**Homo sapiens METTL26 (Methyltransferase-like 26) [Q96S19] (entries 1 to 209 of 418)**

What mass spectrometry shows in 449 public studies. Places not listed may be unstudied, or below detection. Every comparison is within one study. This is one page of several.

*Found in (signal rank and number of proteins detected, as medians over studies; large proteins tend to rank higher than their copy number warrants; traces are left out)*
  iPSC-derived dopaminergic neurons; rank 110 of 8800 (1 study)
  mammary xenograft tumor (Homo sapiens with Mus musculus); rank 850 of 8100 (1 study)
  jejunal enteroids; rank 1200 of 6700 (1 study)
  Purkinje cells; rank 920 of 3400 (1 study)
  pelvis bone marrow; rank 1300 of 5500 (1 study)
  prostate cancer cells; rank 1900 of 9600 (1 study)
  cultured adipocytes; rank 1500 of 6000 (1 study)
  perirhinal cortex; rank 1400 of 4900 (1 study)
  ABC-1 cells; rank 1200 of 3300 (1 study)
  frontal cortex; rank 1500 of 5500 (2 studies, 1300 to 1800)
  mesangial cells; rank 1700 of 6800 (1 study)
  leukemic stem/progenitor cells; rank 1900 of 7800 (1 study)
  blood; rank 1200 of 3400 (1 study)
  mobilized peripheral blood CD34+ cells; rank 1900 of 8300 (1 study)
  skeletal muscle fibers; rank 1100 of 2400 (2 studies, 910 to 1300)
  cardiac organoids; rank 1800 of 6600 (1 study)
  skeletal muscle; rank 1300 of 3200 (7 studies, 470 to 2500)
  T2 cells; rank 1600 of 4700 (1 study)
  MD55A3 cells; rank 2100 of 7700 (1 study)
  head and neck squamous cell carcinoma tumor; rank 2300 of 9200 (1 study)
  CA1 region of hippocampus; rank 1700 of 5300 (1 study)
  MCF7 and T47D cells; rank 2100 of 7400 (1 study)
  brain; rank 1700 of 4900 (2 studies, 1400 to 2100)
  iPSC-derived macrophages; rank 2300 of 9100 (1 study)
  articular chondrocytes; rank 2100 of 7200 (1 study)
  entorhinal cortex; rank 1800 of 4800 (1 study)
  MDA-MB-415 cells; rank 1600 of 4000 (1 study)
  cerebral organoids; rank 2200 of 7500 (3 studies, 2100 to 2600)
  hippocampus; rank 1700 of 4200 (3 studies, 1700 to 2400)
  hESC-derived organoids; rank 2200 of 7200 (1 study)
  melanoma tumor; rank 1400 of 2700 (1 study)
  LS180 cells; rank 2800 of 11000 (1 study)
  BT-474 cells; rank 2100 of 6100 (3 studies, 1500 to 2600)
  prostate tumor orthograft (Homo sapiens with Mus musculus); rank 1500 of 3000 (1 study)
  SK-OV-3 cells; rank 1900 of 4400 (2 studies)
  aortic endothelial cells; rank 2700 of 8600 (1 study)
  skull bone marrow; rank 1900 of 4300 (1 study)
  HFF-1 cells; rank 2300 of 6500 (2 studies, 2000 to 2700)
  OECM-1 cells; rank 2400 of 6700 (1 study)
  DLD-1 cells; rank 2400 of 6800 (4 studies, 2200 to 2900)
  urothelial cells; rank 2600 of 7500 (1 study)
  blood platelets; rank 1900 of 4100 (1 study)
  white matter; rank 2500 of 6900 (1 study)
  differentiated neural progenitor cells; rank 2300 of 5900 (1 study)
  urothelial cells (Homo sapiens with BK polyomavirus); rank 2600 of 7500 (1 study)
  blood outgrowth endothelial cells; rank 2800 of 8300 (1 study)
  coronary artery endothelial cells; rank 2100 of 4800 (2 studies, 1900 to 2300)
  stem cell-derived islets; rank 2100 of 4700 (1 study)
  skin organoid epidermis; rank 2600 of 7100 (1 study)
  prefrontal cortex; rank 2200 of 5100 (2 studies, 850 to 3600)
  cerebellum; rank 1800 of 3300 (2 studies)
  substantia nigra; rank 2200 of 5000 (2 studies, 1700 to 2700)
  breast; rank 2700 of 7300 (1 study)
  jejunal mucosa; rank 2500 of 6400 (1 study)
  LNCaP cells; rank 2500 of 6400 (4 studies, 2000 to 2600)
  left atrial appendage; rank 1500 of 2200 (1 study)
  hepatocytes; rank 2100 of 4500 (1 study)
  iPSC-derived midbrain dopaminergic neurons; rank 2600 of 6800 (2 studies, 1900 to 3300)
  HaCaT cells; rank 3000 of 9000 (2 studies, 2800 to 3200)
  pancreatic islets; rank 2700 of 6900 (1 study)
  liver endothelial cells; rank 3000 of 8400 (1 study)
  peripheral blood leukocytes; rank 2100 of 4100 (1 study)
  cholangiocytes; rank 2800 of 7500 (1 study)
  MAST109 cells; rank 3100 of 8700 (1 study)
  heart left ventricle; rank 2700 of 6800 (2 studies, 2500 to 2900)
  brain organoids (Homo sapiens with Oropouche virus); rank 2400 of 5200 (1 study)
  brain endothelial cells; rank 3000 of 8500 (1 study)
  lung endothelial cells; rank 3000 of 8500 (1 study)
  foreskin fibroblasts; rank 2800 of 7200 (1 study)
  glioblastoma cells; rank 2800 of 7200 (3 studies, 2700 to 4200)
  JJN-3 cells; rank 3100 of 8400 (1 study)
  2-cell embryo; rank 2600 of 6100 (1 study)
  MCF10A cells; rank 3000 of 8400 (2 studies, 2100 to 3900)
  cardiac endothelial cells; rank 3100 of 8400 (1 study)
  medulloblastoma tumor; rank 3000 of 8300 (1 study)
  motor cortex; rank 1800 of 3000 (1 study)
  cerebral cortex; rank 2500 of 5500 (4 studies, 1900 to 3300)
  H441 cells; rank 3000 of 7700 (2 studies, 2500 to 3500)
  T47D cells; rank 2200 of 4300 (4 studies, 1900 to 2500)
  mesenchymal stem cells; rank 2800 of 6900 (2 studies, 2600 to 3000)
  colon organoids; rank 3000 of 7500 (1 study)
  interventricular septum; rank 2500 of 5400 (1 study)
  breast tumor; rank 2400 of 4700 (4 studies, 1800 to 3000)
  22Rv1 cells; rank 2500 of 5200 (7 studies, 1100 to 3300)
  NB1 cells; rank 3200 of 8300 (2 studies, 2500 to 3800)
  renal proximal tubular epithelial cells (Homo sapiens with BK polyomavirus); rank 3000 of 7500 (1 study)
  lymphoma cell lines; rank 3300 of 9100 (1 study)
  HUVEC; rank 2800 of 6500 (5 studies, 760 to 4200)
  LS174T cells; rank 2700 of 6000 (1 study)
  kidney tubules; rank 2500 of 5000 (1 study)
  kidney endothelial cells; rank 3200 of 8500 (1 study)
  hTERT RPE-1 cells; rank 3100 of 7800 (2 studies, 2600 to 3600)
  right atrium; rank 2600 of 5200 (2 studies, 2200 to 2900)
  myocardium; rank 2700 of 6000 (1 study)
  renal proximal tubular epithelial cells; rank 3100 of 7500 (1 study)
  BLM cells; rank 3100 of 7700 (1 study)
  granulosa cells; rank 2700 of 5700 (1 study)
  meninges; rank 2000 of 3100 (1 study)
  naive T cells; rank 2600 of 5400 (1 study)
  SW1463 cells; rank 3300 of 8600 (1 study)
  HCT-15 cells; rank 2700 of 5900 (2 studies, 2000 to 3500)
  SK-MEL-147 cells; rank 3200 of 8000 (1 study)
  aortic smooth muscle cells; rank 2600 of 5300 (1 study)
  SW1990 cells; rank 3000 of 7000 (1 study)
  iPSC-derived cardiac cells; rank 3000 of 6800 (1 study)
  dermal fibroblasts; rank 2600 of 5000 (5 studies, 1400 to 3400)
  bone marrow mesenchymal stem cells; rank 2300 of 4000 (1 study)
  platelets; rank 2000 of 3100 (1 study)
  germinal vesicle oocytes; rank 2800 of 6000 (1 study)
  telencephalic organoids; rank 2800 of 5900 (1 study)
  memory T cells; rank 2700 of 5500 (1 study)
  LS1034 cells; rank 3300 of 7900 (1 study)
  MV4-11 cells; rank 3100 of 7000 (4 studies, 2300 to 3500)
  myotubes; rank 2600 of 4800 (1 study)
  colorectal cancer organoids; rank 2900 of 6200 (1 study)
  endothelial colony forming cells; rank 3400 of 8300 (1 study)
  KCNR cells; rank 3500 of 8700 (1 study)
  U2OS cells; rank 3200 of 7400 (7 studies, 3000 to 4600)
  NCI-H929 cells; rank 3400 of 8500 (1 study)
  NCI-H660 cells; rank 3600 of 9500 (1 study)
  bone marrow stromal stem cells; rank 2300 of 3700 (1 study)
  low-grade serous ovarian carcinoma cell lines; rank 2800 of 5500 (1 study)
  premotor cortex; rank 2300 of 3700 (1 study)
  RPE1 cells; rank 2300 of 3700 (2 studies, 1800 to 2900)
  Mast97 cells; rank 3500 of 8700 (1 study)
  left ventricle; rank 3000 of 6200 (3 studies, 2800 to 4000)
  induced neurons; rank 3300 of 7600 (3 studies, 2700 to 4900)
  iPSC-derived cardiomyocytes; rank 3600 of 8800 (2 studies, 3000 to 4100)
  spleen; rank 2200 of 3200 (1 study)
  iPSC-derived neuronal cells; rank 3300 of 7600 (1 study)
  Jurkat cells; rank 3300 of 7500 (7 studies, 2200 to 3700)
  OPM-2 cells; rank 3400 of 8100 (1 study)
  MCF-7 cells; rank 3100 of 6700 (16 studies, middle half 2500 to 3500)
  vertebra bone marrow; rank 2800 of 5400 (1 study)
  dermal microvascular endothelial cells; rank 3100 of 6500 (1 study)
  MOLM-13 cells; rank 3400 of 7600 (2 studies, 3300 to 3400)
  double-positive cells; rank 2900 of 5800 (1 study)
  PNT1A cells; rank 2800 of 5300 (1 study)
  brain microvascular endothelial cells; rank 2700 of 4900 (5 studies, 2400 to 3900)
  colon; rank 2700 of 4800 (3 studies, 2100 to 4000)
  iPSC-derived astrocytes; rank 3200 of 6900 (2 studies, 2600 to 3800)
  OCI-AML2 cells; rank 3000 of 6100 (1 study)
  ARPE-19 cells; rank 3200 of 6600 (2 studies, 2200 to 4100)
  RKO cells; rank 3300 of 7300 (2 studies, 3200 to 3500)
  umbilical vein endothelial cells; rank 3100 of 6200 (2 studies, 2500 to 3600)
  subcutaneous adipose tissue; rank 2500 of 3900 (1 study)
  nasal mucosa; rank 2500 of 4000 (1 study)
  adrenal gland; rank 3300 of 6900 (2 studies, 3100 to 3400)
  lung; rank 3700 of 8800 (3 studies, 3500 to 5100)
  stem cell-derived cardiomyocyte aggregates; rank 2500 of 4000 (1 study)
  retinal pigment epithelium; rank 3300 of 7100 (1 study)
  medulloblastoma; rank 3500 of 7700 (2 studies, 3000 to 3900)
  A549-hACE2 cells; rank 3300 of 6700 (1 study)
  H460 cells; rank 3200 of 6500 (1 study)
  CD34+ hematopoietic stem/progenitor cells; rank 3300 of 7000 (1 study)
  primary hepatocytes; rank 2900 of 5400 (2 studies, 2900 to 3000)
  A431 cells; rank 3100 of 6200 (2 studies, 2700 to 3500)
  KG-1a cells; rank 3100 of 6000 (1 study)
  neurons; rank 3000 of 5800 (1 study)
  MRC-5 cells; rank 3100 of 5900 (1 study)
  KGN cells; rank 2700 of 4600 (2 studies)
  BT-549 cells; rank 2800 of 4800 (1 study)
  exocrine pancreas; rank 3100 of 5800 (2 studies, 3000 to 3100)
  monocytes; rank 2400 of 3400 (1 study)
  Calu-3 cells (Homo sapiens with Severe acute respiratory syndrome coronavirus 2); rank 3500 of 7500 (2 studies, 2900 to 4100)
  keratinocytes; rank 2600 of 4000 (1 study)
  bronchial epithelial cells; rank 3000 of 5500 (1 study)
  bronchoalveolar lavage fluid; rank 2800 of 4600 (1 study)
  MRC-5 cells (Homo sapiens with Simian adenovirus Y25 with Severe acute respiratory syndrome coronavirus 2); rank 3100 of 5900 (1 study)
  Merkel cell carcinoma xenograft tumor (Homo sapiens with Mus musculus); rank 4200 of 11000 (1 study)
  skin tumor; rank 3300 of 6500 (1 study)
  RPTEC/TERT1 cells; rank 2600 of 4000 (1 study)
  TEX cells; rank 3400 of 6800 (1 study)
  HFFF2 cells; rank 3400 of 6700 (1 study)
  prostate cancer organoids; rank 3500 of 7100 (1 study)
  iPSC-derived midbrain progenitor cells; rank 3400 of 6700 (1 study)
  A549-hACE2 cells (Homo sapiens with Severe acute respiratory syndrome coronavirus 2); rank 3400 of 6700 (1 study)
  NCI-H2030 cells; rank 3700 of 7900 (1 study)
  parietal cortex; rank 2500 of 3700 (1 study)
  LM3 cells; rank 3000 of 5300 (1 study)
  PC-3 cells; rank 3500 of 7200 (6 studies, 3100 to 4200)
  GP2d cells; rank 3300 of 6200 (1 study)
  GSC456 glioblastoma stem cells; rank 3500 of 7000 (1 study)
  bronchial epithelial cells (Homo sapiens with Severe acute respiratory syndrome coronavirus 2); rank 3100 of 5400 (1 study)
  cortical organoids; rank 3100 of 5500 (2 studies, 2100 to 4100)
  induced pluripotent stem cells; rank 3700 of 7800 (9 studies, middle half 3600 to 4200)
  HFFF-TERT fibroblasts (Homo sapiens with Human betaherpesvirus 5); rank 3700 of 7800 (1 study)
  HT-29 cells; rank 4100 of 9400 (2 studies, 3100 to 5100)
  LP-1 cells; rank 3800 of 8100 (1 study)
  diffuse intrinsic pontine glioma cells; rank 2600 of 3800 (1 study)
  luminal progenitor cells; rank 3300 of 5800 (1 study)
  liver; rank 3000 of 4900 (7 studies, 2000 to 3300)
  neural progenitor cells; rank 3500 of 6500 (2 studies, 2400 to 4500)
  MFM223 and MDA-MB-231 cells; rank 3600 of 6900 (1 study)
  ML-2 cells; rank 3300 of 5800 (1 study)
  HEK293 cells; rank 3900 of 8200 (9 studies, middle half 3600 to 4400)
  left atrium; rank 3100 of 5300 (1 study)
  iPSC-derived myoblasts; rank 3300 of 5700 (1 study)
  liver metastasis; rank 3600 of 7000 (1 study)
  neutrophils; rank 3100 of 5000 (1 study)
  SK-N-BE(2) cells; rank 3800 of 7600 (1 study)
  SEM cells; rank 3900 of 8100 (1 study)
  RS4;11 cells; rank 3300 of 5800 (1 study)
  testis; rank 3300 of 5700 (1 study)
  kidney tubular epithelial cells; rank 4200 of 9200 (1 study)
  colorectal tumor; rank 4400 of 10000 (1 study)
  SKOV3-IP1 cells; rank 3500 of 6300 (1 study)
  BJ-5ta cells; rank 3500 of 6400 (1 study)
  A-498 cells; rank 3800 of 7400 (1 study)